== Cytoplasmic ribosomal protein L18 (Os05g0155100) in Oryza sativa [Q5WMY3] ==

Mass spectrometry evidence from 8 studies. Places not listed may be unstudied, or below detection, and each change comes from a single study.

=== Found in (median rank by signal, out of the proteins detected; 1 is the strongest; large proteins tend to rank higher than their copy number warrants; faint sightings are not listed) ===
seed: rank 120 of 6000 (1 study)
seedling: rank 240 of 4200 (1 study)
cultured cells: rank 180 of 1900 (1 study)
leaf: rank 630 of 7700 (4 studies, 430 to 3700)
shoot (Oryza sativa with Rhizoctonia solani): rank 480 of 4300 (1 study)
shoot: rank 530 of 4300 (1 study)

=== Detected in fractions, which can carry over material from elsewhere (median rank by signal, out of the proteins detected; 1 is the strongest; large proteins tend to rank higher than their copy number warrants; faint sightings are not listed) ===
shoot, extracellular vesicles: rank 46 of 3900 (1 study)
shoot, extracellular vesicles (Oryza sativa with Rhizoctonia solani): rank 68 of 3300 (1 study)
mature grain, starch granules: rank 110 of 1200 (1 study)

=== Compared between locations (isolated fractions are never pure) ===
seed vs leaf — Oryza sativa — 5.7× higher (n=3)